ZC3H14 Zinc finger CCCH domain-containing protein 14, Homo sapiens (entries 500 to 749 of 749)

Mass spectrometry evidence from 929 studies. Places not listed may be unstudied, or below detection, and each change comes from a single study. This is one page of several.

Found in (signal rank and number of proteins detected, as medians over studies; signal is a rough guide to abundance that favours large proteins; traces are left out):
- stem cell-derived islets  rank 2700 of 4700 (1 study)
- LNCaP cells  rank 3100 of 6000 (5 studies, 930 to 4000)
- liver  rank 3300 of 6600 (4 studies, 1800 to 4000)
- Burkitt lymphoma tumor  rank 2800 of 4900 (1 study)
- meibomian gland carcinoma cells  rank 2500 of 3800 (1 study)
- endothelial colony forming cells  rank 3700 of 8300 (1 study)
- bone marrow mesenchymal stromal cells  rank 3100 of 5800 (1 study)
- iPSC-derived microglia  rank 3300 of 6700 (2 studies, 2500 to 4100)
- colon mucosa  rank 2600 of 4200 (1 study)
- RCC4 cells  rank 3300 of 6300 (1 study)
- mammary epithelial and breast cancer cell lines  rank 2700 of 4300 (1 study)
- iPSC-derived midbrain progenitor cells  rank 3400 of 6700 (1 study)
- pancreatic islets  rank 3000 of 5200 (2 studies, 2300 to 3700)
- breast tumor  rank 2800 of 4700 (4 studies, 1900 to 3100)
- exocrine pancreas  rank 3100 of 5800 (2 studies, 2900 to 3400)
- glioblastoma cells  rank 3400 of 6800 (4 studies, 1500 to 6100)
- organotypic epidermis  rank 3400 of 6700 (1 study)
- myotubes  rank 2900 of 4800 (1 study)
- KURAMOCHI cells  rank 3000 of 5100 (1 study)
- glioma stem cells  rank 3900 of 8500 (2 studies, 2200 to 5500)
- colorectal adenoma  rank 3000 of 5200 (2 studies, 2800 to 3200)
- ovarian carcinoma  rank 2800 of 4400 (1 study)
- brain organoids (Homo sapiens with Oropouche virus)  rank 3100 of 5200 (1 study)
- tonsil  rank 3000 of 5000 (1 study)
- skin  rank 2900 of 4500 (2 studies, 2500 to 3200)
- liver spheroids  rank 3300 of 5900 (1 study)
- hepatocytes  rank 3100 of 5200 (2 studies)
- intestinal epithelial cell monolayers  rank 3200 of 5500 (1 study)
- colorectal tumor  rank 3900 of 8000 (2 studies, 3900 to 4000)
- colon  rank 3000 of 4600 (4 studies, 2600 to 3100)
- coronary artery endothelial cells  rank 3000 of 4800 (2 studies, 2900 to 3200)
- articular chondrocytes  rank 3800 of 7200 (1 study)
- KGN cells  rank 2900 of 4200 (2 studies, 2400 to 3400)
- OVSAHO cells  rank 3100 of 5000 (1 study)
- midbrain organoids  rank 3500 of 6300 (1 study)
- hepatic stellate cells  rank 3500 of 6400 (1 study)
- AML blasts  rank 3400 of 5800 (2 studies, 2700 to 4100)
- HepAD38 cells  rank 3000 of 4400 (1 study)
- lung microvascular endothelial cells  rank 3000 of 4600 (1 study)
- iPSC-derived astrocytes (Homo sapiens with JC polyomavirus)  rank 3900 of 7600 (1 study)
- THP-1 macrophages (Homo sapiens with Vaccinia virus)  rank 3900 of 7200 (1 study)
- microglia  rank 3900 of 7200 (1 study)
- jejunal enterocytes  rank 3600 of 6200 (1 study)
- BT40 cells  rank 3100 of 4600 (1 study)
- transplanted colon organoids  rank 3800 of 6700 (1 study)
- iPSC-derived endothelial cells  rank 3800 of 6700 (1 study)
- KM12C cells  rank 3800 of 6800 (1 study)
- jejunal enteroids  rank 3800 of 6700 (1 study)
- blastocyst  rank 3600 of 5800 (1 study)
- right atrium  rank 3500 of 5300 (1 study)
- valve interstitial cells  rank 4100 of 7600 (1 study)
- NIH:OVCAR-3 cells  rank 3400 of 4900 (1 study)
- KM12SM cells  rank 4000 of 6700 (1 study)
- patient-derived tumoroids  rank 4000 of 6600 (1 study)
- iPSC-derived dopaminergic neurons  rank 4600 of 8800 (1 study)
- anterior lens capsule  rank 3800 of 5500 (1 study)
- intestinal organoid monolayers (Homo sapiens with microbial community)  rank 4300 of 6300 (1 study)
- colon goblet cells  rank 4600 of 6800 (1 study)
- white matter  rank 4700 of 6900 (1 study)
- liver metastasis  rank 4800 of 7000 (1 study)
- IMR-90 cells  rank 5000 of 7500 (1 study)
- skin organoid epidermis  rank 4900 of 7100 (1 study)

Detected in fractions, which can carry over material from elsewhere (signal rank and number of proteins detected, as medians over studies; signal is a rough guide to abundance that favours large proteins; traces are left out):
- SiHa cells, cytoplasm  rank 88 of 2200 (1 study)
- HEK293T cells, microsomes  rank 460 of 6400 (1 study)
- fibroblasts, nucleus (Homo sapiens with Murine respirovirus)  rank 480 of 6600 (1 study)
- fibroblasts, nucleus  rank 480 of 6600 (1 study)
- foreskin fibroblasts, nucleus  rank 440 of 4500 (1 study)
- HEK293F cells, nucleus  rank 470 of 5100 (1 study)
- HEK293 cells, Sarkosyl-soluble fraction  rank 540 of 3300 (1 study)
- Huh7 cells, nucleus  rank 620 of 4200 (1 study)
- REH cells, nucleus  rank 360 of 1400 (1 study)
- HEK293 cells, chromatin  rank 660 of 4500 (1 study)
- U2OS cells, microtubule-enriched residue  rank 540 of 2800 (1 study)
- RPE1 cells, chromatin  rank 710 of 4600 (1 study)
- MDA-MB-231 cells, nucleus  rank 780 of 4600 (1 study)
- KBM-7 cells, chromatin  rank 670 of 3200 (1 study)
- HEK293 cells, nucleoplasm  rank 730 of 3700 (2 studies, 680 to 790)
- HCT116 cells, nucleus  rank 810 of 3700 (2 studies, 460 to 1200)
- U2OS cells, chromatin  rank 810 of 3600 (2 studies, 540 to 1100)
- C-33 A cells, cytoplasm  rank 650 of 2300 (1 study)
- HAP1 cells, nucleus  rank 690 of 2400 (1 study)
- U2OS cells, nucleus  rank 780 of 3100 (1 study)

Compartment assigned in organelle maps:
- nucleus  U2OS cells, NCI-H727 cells, Flp-In 293 cells, liver, HEK293 cells, SGBS preadipocytes, CFBE41o- cells

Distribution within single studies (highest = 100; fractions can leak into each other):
- bone cancer cell lines 100, upper aerodigestive tract cancer cell lines 72, esophagus cancer cell lines 69, endometrium cancer cell lines 67, down to thyroid cancer cells 35
- liver sinusoidal endothelial cells 100, hepatocytes 69, hepatic stellate cells 40, Kupffer cells 20
- embryoid bodies 100, induced pluripotent stem cells 94, foreskin fibroblasts 57
- PLB-985 cells 100, KG-1a cells 97, SIG-M5 cells 94, U-937 cells 94, down to SKM-1 cells 46
- RPMI-7951 cells 100, A375 cells 81, SH-4 cells 70, G-361 cells 66, down to SK-MEL-1 cells 39
- KYSE-270 cells 100, SU.86.86 cells 61, TT cells 40, COR-L24 cells 39
- induced pluripotent stem cells 100, iPSC-derived endothelial cells 28, HUVEC 26
- MIA PaCa-2 cells 100, SW1990 cells 90, PANC-1 cells 57, HPAC cells 54, down to AsPC-1 cells 34
- CaOV3 cells 100, IGROV1 cells 95, JHOC-5 cells 79, SK-OV-3 cells 75, down to NIH:OVCAR-3 cells 47
- fractions of neural stem cells: nucleus 100, whole 33, cytosol 24
- MDA-MB-231 cells 100, BT-549 cells 76, MCF10A cells 50
- fractions of HEK293T cells: microsomes 100, whole 48, REEP5-positive ER membrane vesicles 30
- fractions of HEK293T cells: microsomes 100, whole 34, SEC61b-positive ER membrane vesicles 29

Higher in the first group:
- human A549 cells | NS1 G184R vs NS1 G184 virus (F103/M106 background) | 1.6× (n=6)
- primary human brain astrocytes cultured from healthy cortical tissue | HIV-1 and SARS-CoV-2 co-infection vs mock | 1.3× (n=3)
- human BT-549 breast cancer cells vs human MCF-10A breast epithelial cells | BT-549 triple-negative breast cancer cells vs non-tumorigenic MCF-10A cells | 1.5× (n=9)
- colon tissue from colorectal cancer patients | colorectal cancer tumor vs adjacent normal tissue | 1.6× (n=45)
- microdissected parenchymal regions of pancreas from pancreatic ductal adenocarcinoma patients | neoplastic parenchyma vs histologically healthy acinar parenchyma | 2.5× (n=9)
- human HFF-1 foreskin fibroblasts | HCMV infection (72 h) vs mock, in ZAP knockout cells | 1.5× (n=4)
- human HT-29 colorectal adenocarcinoma cells | 50 µM mitragynine (24 h) vs DMSO vehicle | 2× (n=5)
- human Ff-I01 iPSCs differentiated into hepatocyte-like cells in 2D culture | day 7 of differentiation vs day 0 iPSCs | 1.6× (n=3)
- human Ff-I01 iPSCs differentiated into hepatocyte-like cells in 2D culture | day 17 of differentiation vs day 0 iPSCs | 1.6× (n=2)
- liver tissue from patients with hepatocellular carcinoma | hepatocellular carcinoma tumor vs adjacent non-tumor tissue | 2.6× (n=124)
- liver tissue of hepatocellular carcinoma patients | hepatocellular carcinoma tumor vs matched adjacent non-tumor tissue | 2.9× (n=8)
- cytosolic fraction of human MB135 myoblasts with inducible PABPN1 Ala16 | doxycycline-induced expanded PABPN1 (Ala16) vs vehicle | 2.2× (n=3)
- soluble nuclear fraction of human MB135 myoblasts with inducible PABPN1 Ala16 | doxycycline-induced expanded PABPN1 (Ala16) vs vehicle | 1.6× (n=3)
- human MDA-MB-231 breast cancer cells vs human MCF-10A breast epithelial cells | MDA-MB-231 triple-negative breast cancer cells vs non-tumorigenic MCF-10A cells | 2× (n=9)
- human neuroblastoma cells | CREB knockdown vs control | 2.2× (n=3)

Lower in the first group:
- human 22Rv1 prostate cancer cells | PeS-9 (4 µM, 48 h) vs DMSO vehicle | 2× (n=3)
- human A549 cells | PR8 wild-type influenza A virus infection vs mock | 1.6× (n=6)
- human A549 cells | PR8 virus with NS1 F103/M106 infection vs mock | 2× (n=6)
- brain organoids derived from human induced pluripotent stem cells | prototypic OROV BeAn infection vs mock | 1.9× (n=3)
- brain organoids derived from human induced pluripotent stem cells | novel reassortant OROV infection vs mock | 1.9× (n=3)
- human cerebral organoids derived from stem cells | day 120 vs day 0 of differentiation | 1.3× (n=4)
- 10-week cortical organoids differentiated from human induced pluripotent stem cells vs human induced pluripotent stem cells (UCLiOO017-A-1 line) | cortical organoids (IDMA medium) vs undifferentiated iPSCs | 3.7× (n=3)
- 10-week cortical organoids differentiated from human induced pluripotent stem cells vs human induced pluripotent stem cells (UCLiOO017-A-1 line) | cortical organoids (BrainPhys medium) vs undifferentiated iPSCs | 35× (n=3)
- patient-derived GNS166 glioma stem cells cultured as adherent neural stem cell cultures | 5 µM FRB44 vs untreated | 1.6× (n=4)
- human HCC827 lung adenocarcinoma cells | gefitinib-resistant HCC827/GR vs parental HCC827 | 1.7× (n=3)
- human Huh7.5 hepatoma cells transduced with lentivirus | Zika virus infection vs mock, in empty-vector control cells | 4.5× (n=4)
- human Huh7.5 hepatoma cells transduced with lentivirus | dengue virus 2 infection vs mock, in empty-vector control cells | 2.4× (n=5)
- induced hepatocytes differentiated from human iPSCs in culture vs human induced pluripotent stem cells | induced hepatocytes vs iPSCs, both control | 1.8× (n=5)
- human hiPSC-derived Ngn2-induced neurons vs human hiPSCs | Ngn2-induced neurons (18 days) vs hiPSCs | 2.6× (n=2)
- human iPSC-derived NGN2-induced glial-free excitatory neurons (igNeurons) differentiated from iPSCs | day 40 neurons vs undifferentiated iPSCs | 3.1× (n=3)
- human iPSC-derived cells carrying doxycycline-inducible NGN2, cultured feeder-free | day 7 of neuronal induction vs undifferentiated iPSCs | 2× (n=3)
- human iPSC-derived cells carrying doxycycline-inducible NGN2, cultured feeder-free | day 14 of neuronal induction vs undifferentiated iPSCs | 2.5× (n=3)
- human iPSC-derived endothelial cells vs human induced pluripotent stem cells | iPSC-derived endothelial cells (day 21) vs undifferentiated iPSCs | 3× (n=3)
- human induced pluripotent stem cells differentiated into keratinocytes in culture | day 17 of differentiation vs day 0 | 1.7× (n=5)
- human KOLF2.1J iPSCs differentiated into neurons in culture | day 7 of neuronal differentiation vs undifferentiated iPSCs | 1.5× (n=5)
- human KOLF2.1J iPSCs differentiated into neurons in culture | day 10 of neuronal differentiation vs undifferentiated iPSCs | 2× (n=5)
- human KOLF2.1J iPSCs differentiated into neurons in culture | day 14 of neuronal differentiation vs undifferentiated iPSCs | 2.4× (n=5)
- human KOLF2.1J iPSCs differentiated into neurons in culture | day 21 of neuronal differentiation vs undifferentiated iPSCs | 2.8× (n=5)
- human KOLF2.1J iPSCs differentiated into neurons in culture | day 28 of neuronal differentiation vs undifferentiated iPSCs | 2.8× (n=5)
- human iPSC-derived (KOLF2.1J) neurons differentiated for 21 days | H1N1 (MOI 5, 5 days) vs mock infection | 1.5× (n=3)
- human iPSC-derived (KOLF2.1J) neurons differentiated for 21 days | HSV-1 (MOI 0.1, 5 days) vs mock infection | 1.7× (n=3)
- human LNCaP prostate cancer cells vs human RWPE-1 benign prostate epithelial cells | LNCaP prostate cancer cells vs benign RWPE-1 cells, both in MEM | 1.8× (n=3)
- human LUHMES cells differentiated towards neurons in culture | day 15 of differentiation vs day 0, wild type | 1.5× (n=3)
- human MCF-7 breast cancer cells | FGF2 (24 h) vs control | 1.6× (n=3)
- human MCF-7 breast cancer cells | FGF4 (24 h) vs control | 1.8× (n=3)
- human MDA-MB-231 breast cancer cells | palbociclib (7 days) vs DMSO, in serum-containing medium | 2× (n=2)
- human MDA-MB-231 breast cancer cells | palbociclib (7 days) vs DMSO, serum-free medium for the last 24 h | 1.7× (n=3)
- human OV231 ovarian cancer cells | wheldone (1 µM, 24 h) vs DMSO | 1.6× (n=3)
- pancreatic cells differentiated in vitro from human embryonic stem cell line HUES8 | day 59 duct-like organoids vs day 13 pancreatic progenitors | 1.3× (n=3)
- human PaTu-8988T pancreatic cancer cells | 5 uM brequinar (24 h) vs DMSO | 1.8× (n=3)
- human ReNcell neural stem cells differentiated into neurons | day 8 vs day 0 of neuronal induction, 2D culture | 1.4× (n=2)
- human ReNcell neural stem cells differentiated into neurons | day 18 vs day 0 of neuronal induction, 2D culture | 1.7× (n=2)
- human ReNcell neural stem cells differentiated into neurons | day 3 vs day 0 of neuronal induction, 3D culture | 1.3× (n=2)
- human ReNcell neural stem cells differentiated into neurons | day 8 vs day 0 of neuronal induction, 3D culture | 1.6× (n=2)
- human ReNcell neural stem cells differentiated into neurons | day 18 vs day 0 of neuronal induction, 3D culture | 2.2× (n=2)
- full-thickness skin biopsies from leg wounds of healthy older adults | 2 days after wounding vs 1 day after wounding | 2× (n=14)
- full-thickness skin biopsies from leg wounds of healthy older adults | 7 days after wounding vs 1 day after wounding | 1.8× (n=14)
- intact dorsal forebrain-enriched telencephalic organoids grown from human H9 embryonic stem cells | day 90 vs day 60 | 1.4× (n=3)
- human THP-1 cells | Semliki Forest virus infection vs mock | 1.7× (n=4)
- human WI-38 fibroblast cells | aging vs control | 2.2×

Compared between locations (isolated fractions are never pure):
- Homo sapiens CD4+ T cells | nucleus vs cytosol, resting cells | 11× higher (n=3)
- Homo sapiens cultured cells | nucleus vs cytoplasm in mock-infected cells | 34× higher (n=4)
- Homo sapiens | fibroblasts vs iPSCs | 1.6× lower (n=3)
- Homo sapiens | foreskin fibroblasts vs HS980 embryonic stem cells | 1.4× lower (n=3)
- Homo sapiens foreskin fibroblasts | nuclear vs cytoplasmic fraction, mock-infected | 30× higher (n=3)
- Homo sapiens HEK293F cells | nuclear fraction vs cytoplasmic fraction | 29× higher (n=4)
- human HEK293T cells expressing cleavable epitope-tagged REEP5 | microsomes vs cell lysate | 2× higher (n=3)
- human HEK293T cells expressing cleavable epitope-tagged SEC61b | microsomes vs cell lysate | 2.9× higher (n=3)
- Homo sapiens | HT-29 cells vs iPSCs | 1.4× lower (n=3)
- Homo sapiens | HUVECs vs iPSCs | 3.3× lower (n=3)
- Homo sapiens iPSC-derived cortical neurons | neurites vs somata, wild-type ZNF804A | 3× lower (n=5)
- Homo sapiens | KURAMOCHI vs CAOV3 cells | 1.5× lower (n=6)
- human neural stem cells | nucleus vs whole cell input | 2.9× higher (n=4)
- human neural stem cells | nucleus vs cytosol | 4× higher (n=4)
- Homo sapiens | PC3 vs 22RV1 cells, both vehicle controls in full medium | 1.8× lower (n=2)
- Homo sapiens | fibroblast-like synoviocytes vs mesenchymal stromal cells | 1.8× lower (n=5)

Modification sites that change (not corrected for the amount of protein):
- K160 acetylation (Q6PJT7): human HAP1 cells | HDAC3 knockout with catalytically inactive HDAC3 vs wild type | 1.7× higher (n=3)
- S132 phosphorylation (Q6PJT7): human PANC-1 pancreatic carcinoma cells | vvDD-IL2 vaccinia virus infection vs mock | 2.2× higher (n=4)
- S132 phosphorylation (Q6PJT7): human retinal pigment epithelial cells | okadaic acid vs untreated | 3.5× higher (n=3)
- S132 phosphorylation (Q6PJT7): human SW-480 colorectal adenocarcinoma cells | LB-100 (4 µM, 12 h) vs untreated | 4.5× higher (n=4)
- S134 phosphorylation (Q6PJT7): human retinal pigment epithelial cells | okadaic acid vs untreated | 1.7× higher (n=3)
- S135 phosphorylation (Q6PJT7): human BL-2 Burkitt lymphoma cells | 30 min anti-IgM stimulation vs unstimulated, both with DMSO solvent | 2.1× higher (n=2)
- S135 phosphorylation (Q6PJT7): human MIA PaCa-2 pancreatic cancer cells | MRTX1257 (24 h) vs DMSO | 2.1× higher (n=4)
- S135 phosphorylation (Q6PJT7): human PANC-1 pancreatic carcinoma cells | vvDD-IL2 vaccinia virus infection vs mock | 1.8× higher (n=4)
- S135 phosphorylation (Q6PJT7): human retinal pigment epithelial cells | USP7 inhibitor (2 h) vs untreated | 1.3× higher (n=3)
- S135 phosphorylation (Q6PJT7): human retinal pigment epithelial cells | okadaic acid vs untreated | 2.7× higher (n=3)
- S135 phosphorylation (Q6PJT7): human RPE-1 retinal pigment epithelial cells | DYRK1A(WT)-SFB overexpression vs parental | 1.6× lower (n=4)
- S135 phosphorylation (Q6PJT7): human pluripotent stem cells differentiating into cerebral organoids | 1 day vs 0 min of differentiation | 1.4× lower (n=4)
- S135 phosphorylation (Q6PJT7): human pluripotent stem cells differentiating into cerebral organoids | 8 days vs 0 min of differentiation | 1.6× lower (n=4)
- S240 phosphorylation (Q6PJT7): human BT-474 cells | 10% serum (10 min) vs untreated | 3.5× lower (n=4)
- S240 phosphorylation (Q6PJT7): human RPE1 epithelial cells | DYRK1B-SFB overexpression (doxycycline, 36 h) vs DYRK1B control line | 1.5× lower (n=2)
- S268 phosphorylation (Q6PJT7): human retinal pigment epithelial cells | okadaic acid vs untreated | 2.7× higher (n=3)
- S281 phosphorylation (Q6PJT7): human RPE1 epithelial cells | DYRK1B-SFB overexpression (doxycycline, 36 h) vs DYRK1B control line | 2.4× lower (n=2)
- S301 phosphorylation (Q6PJT7): human PANC-1 pancreatic carcinoma cells | vvDD-IL2 vaccinia virus infection vs mock | 2× lower (n=4)
- S327 phosphorylation (Q6PJT7): human cardiac myocytes (HCM) in culture | 10% serum (10 min) vs untreated | 6.1× higher (n=4)
- S327 phosphorylation (Q6PJT7): human DLD-1 cells | 10% serum (10 min) vs untreated | 3.3× higher (n=4)
- S327 phosphorylation (Q6PJT7): human HaCaT cells | 10% serum (10 min) vs untreated | 5.9× higher (n=4)
- S327 phosphorylation (Q6PJT7): human hepatocellular carcinoma cells, phosphopeptide-enriched | glucagon vs vehicle | 1.5× higher (n=4)
- S327 phosphorylation (Q6PJT7): human HepG2 cells | 10% serum (10 min) vs untreated | 1.5× higher (n=4)
- S343 phosphorylation (Q6PJT7): human A549 cells | HBSS starvation (1 h) vs fed DMEM | 4.2× higher (n=6)
- S343 phosphorylation (Q6PJT7): human BL-2 Burkitt lymphoma cells | 30 min anti-IgM stimulation vs unstimulated, both with DMSO solvent | 1.5× higher (n=2)
- S343 phosphorylation (Q6PJT7): human BT-474 cells | 10% serum (10 min) vs untreated | 7× higher (n=4)
- S343 phosphorylation (Q6PJT7): human cardiac myocytes (HCM) in culture | 10% serum (10 min) vs untreated | 15× higher (n=4)
- S343 phosphorylation (Q6PJT7): human coronary artery endothelial cells in culture | VEGFA (15 min) vs untreated | quantified only in VEGFA 15 min (n=4)
- S343 phosphorylation (Q6PJT7): human DLD-1 cells | 10% serum (10 min) vs untreated | 14× higher (n=4)
- S343 phosphorylation (Q6PJT7): human HaCaT cells | 10% serum (10 min) vs untreated | 12× higher (n=4)
- S343 phosphorylation (Q6PJT7): human ML-1 cells | 10% serum (10 min) vs untreated | 9.3× higher (n=4)
- S343 phosphorylation (Q6PJT7): human PANC-1 pancreatic carcinoma cells | vvDD-IL2 vaccinia virus infection vs mock | 1.8× higher (n=4)
- S343 phosphorylation (Q6PJT7): human RPE-1 retinal pigment epithelial cells | DYRK1A(WT)-SFB overexpression vs parental | 1.5× lower (n=4)
- S343 phosphorylation (Q6PJT7): human RPE-1 retinal pigment epithelial cells | kinase-dead DYRK1A(K188R)-SFB vs wild-type DYRK1A-SFB overexpression | 1.6× higher (n=4)
- S343 phosphorylation (Q6PJT7): human skin-derived mast cells cultured from skin | SCF (8 min) vs untreated | 2.7× higher (n=3)
- S343 phosphorylation (Q6PJT7): human skin-derived mast cells cultured from skin | SCF (30 min) vs untreated | 2.2× higher (n=3)
- S343 phosphorylation (Q6PJT7): human skin-derived mast cells cultured from foreskin tissue | SCF (8 min) vs untreated | 2.7× higher (n=3)
- S343 phosphorylation (Q6PJT7): human skin-derived mast cells cultured from foreskin tissue | SCF (30 min) vs untreated | 2.2× higher (n=3)
- S390 phosphorylation (Q6PJT7): human BL-2 Burkitt lymphoma cells | 30 min anti-IgM stimulation vs unstimulated, both with DMSO solvent | 1.9× higher (n=2)
- S390 phosphorylation (Q6PJT7): human cardiac myocytes (HCM) in culture | 10% serum (10 min) vs untreated | 330× higher (n=4)
- S390 phosphorylation (Q6PJT7): human Jurkat T cells | activation for 15 min vs unstimulated | 4.6× higher (n=3)
- S409 phosphorylation (Q6PJT7): human 5637 bladder cancer cells | hypoxia and glucose deprivation vs normoxia and glucose-replete | 2.2× higher (n=3)
- S409 phosphorylation (Q6PJT7): human OVCAR5 ovarian cancer cells | cisplatin for 24 h vs untreated, V5-CT45 cells | quantified only in CT45 cisplatin 24h (n=4)
- S409 phosphorylation (Q6PJT7): differentiated human SGBS adipocytes at day 12 | 2 µM rosiglitazone vs solvent control | 1.6× higher (n=4)
- S409 phosphorylation (Q6PJT7): human pluripotent stem cells differentiating into cerebral organoids | 8 days vs 0 min of differentiation | 1.6× higher (n=4)
- S421 phosphorylation (Q6PJT7): human BL-2 Burkitt lymphoma cells | 30 min anti-IgM stimulation vs unstimulated, both with DMSO solvent | 1.4× lower (n=2)
- S421 phosphorylation (Q6PJT7): human pluripotent stem cells differentiating into cerebral organoids | 8 days vs 0 min of differentiation | 1.4× lower (n=4)
- S475 phosphorylation (Q6PJT7): human BL-2 Burkitt lymphoma cells | 30 min anti-IgM stimulation vs unstimulated, both with DMSO solvent | 1.7× higher (n=2)
- S475 phosphorylation (Q6PJT7): human cardiac myocytes (HCM) in culture | 10% serum (10 min) vs untreated | 2.2× higher (n=4)
- S475 phosphorylation (Q6PJT7): human DLD-1 cells | 10% serum (10 min) vs untreated | 4.4× higher (n=4)
- S515 phosphorylation (Q6PJT7): human 59M ovarian cancer cells | CT45 siRNA vs control siRNA, carboplatin | 1.6× lower (n=4)
- S515 phosphorylation (Q6PJT7): human BL-2 Burkitt lymphoma cells | 30 min anti-IgM stimulation vs unstimulated, both with DMSO solvent | 1.4× higher (n=2)
- S515 phosphorylation (Q6PJT7): human H1975 lung adenocarcinoma cells | osimertinib-resistant AZR4 vs sensitive parental, both treated with 50 nM osimertinib for 1 h | 2× lower (n=3)
- S515 phosphorylation (Q6PJT7): human HMEC-1 microvascular endothelial cells | cardiac progenitor cell EVs (30 min) vs PBS | 1.6× higher (n=3)
- S515 phosphorylation (Q6PJT7): human HMEC-1 microvascular endothelial cells | calcium ionophore-derived EVs (30 min) vs PBS | 1.5× higher (n=3)
- S515 phosphorylation (Q6PJT7): human OVCAR5 ovarian cancer cells | cisplatin for 24 h vs untreated, V5-CT45 cells | 2.4× lower (n=4)
- S515 phosphorylation (Q6PJT7): human pancreatic ductal adenocarcinoma cells | copanlisib (24 h) vs vehicle control (24 h) | 1.5× higher (n=3)
- S515 phosphorylation (Q6PJT7): human pancreatic ductal adenocarcinoma cells | copanlisib plus subasumstat (24 h) vs vehicle control (24 h) | 1.4× higher (n=3)
- S515 phosphorylation (Q6PJT7): human pluripotent stem cells differentiating into cerebral organoids | 4 days vs 0 min of differentiation | 1.5× higher (n=4)
- S515 phosphorylation (Q6PJT7): human pluripotent stem cells differentiating into cerebral organoids | 8 days vs 0 min of differentiation | 1.5× higher (n=4)
- S515 phosphorylation (Q6PJT7): human U251 glioblastoma cells | 10 µM ALGERNON (72 h) vs untreated | 2× lower (n=4)
- S579 phosphorylation (Q6PJT7): human BT-474 cells | 10% serum (10 min) vs untreated | 14× higher (n=4)
- S581 phosphorylation (Q6PJT7): human BT-474 cells | 10% serum (10 min) vs untreated | 26× lower (n=4)
- S620 phosphorylation (Q6PJT7): human DLD-1 cells | 10% serum (10 min) vs untreated | 2.9× lower (n=4)
- S620 phosphorylation (Q6PJT7): human MCF-7 breast cancer cells | FGF4 (1 h) vs untreated | 2.5× lower (n=3)
- S620 phosphorylation (Q6PJT7): human OVCAR5 ovarian cancer cells | cisplatin for 24 h vs untreated, V5-CT45 cells | 2× lower (n=4)
- S620 phosphorylation (Q6PJT7): human PANC-1 pancreatic carcinoma cells | vvDD-IL2 vaccinia virus infection vs mock | 1.3× lower (n=4)
- S620 phosphorylation (Q6PJT7): human RPE1 epithelial cells | DYRK1B-SFB overexpression (doxycycline, 36 h) vs DYRK1B control line | 1.4× lower (n=2)
- S620 phosphorylation (Q6PJT7): human RPE-1 retinal pigment epithelial cells | kinase-dead DYRK1A(K188R)-SFB vs wild-type DYRK1A-SFB overexpression | 1.4× higher (n=4)
- S665 phosphorylation (Q6PJT7): human BL-2 Burkitt lymphoma cells | 30 min anti-IgM stimulation vs unstimulated, both with DMSO solvent | 1.4× higher (n=2)
- S665 phosphorylation (Q6PJT7): human MIA PaCa-2 pancreatic cancer cells | MRTX1257 (24 h) vs DMSO | 1.5× lower (n=4)
- S665 phosphorylation (Q6PJT7): human skin-derived mast cells cultured from skin | SCF (30 min) vs untreated | 4.6× higher (n=3)
- S665 phosphorylation (Q6PJT7): human skin-derived mast cells cultured from foreskin tissue | SCF (30 min) vs untreated | 4.6× higher (n=3)
- S665 phosphorylation (Q6PJT7): human pluripotent stem cells differentiating into cerebral organoids | 8 days vs 0 min of differentiation | 1.5× lower (n=4)
- S735 phosphorylation (Q6PJT7): human cardiac myocytes (HCM) in culture | 10% serum (10 min) vs untreated | 2.7× higher (n=4)
- S735 phosphorylation (Q6PJT7): human HaCaT cells | 10% serum (10 min) vs untreated | 3.5× higher (n=4)
- T405 phosphorylation (Q6PJT7): human T24 bladder cancer cells | hypoxia and glucose deprivation vs normoxia and glucose-replete | 2.4× higher (n=3)
- Y372 phosphorylation (Q6PJT7): human K562 chronic myeloid leukemia cells and their imatinib-resistant derivative ImR | imatinib vs untreated in K562 | 2.1× higher (n=4)